BTD – Biotinidase in Bos taurus [A6QQ07]

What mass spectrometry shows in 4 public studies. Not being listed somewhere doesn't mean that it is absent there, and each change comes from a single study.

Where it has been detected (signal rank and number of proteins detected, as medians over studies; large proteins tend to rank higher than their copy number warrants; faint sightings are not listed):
embryo; #890 of 1700 (1 study)
kidney; #1900 of 5200 (1 study)
testis; #2500 of 4400 (1 study)

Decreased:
pools of 4 in vivo-developed embryos from Holstein donor cows; blastocyst vs 8-12 cell stage: 3.5x (n=4)
small extracellular vesicles isolated by ultracentrifugation from foetal bovine serum; heat inactivation after EV depletion vs heat inactivation before EV depletion: 2.5x (n=3)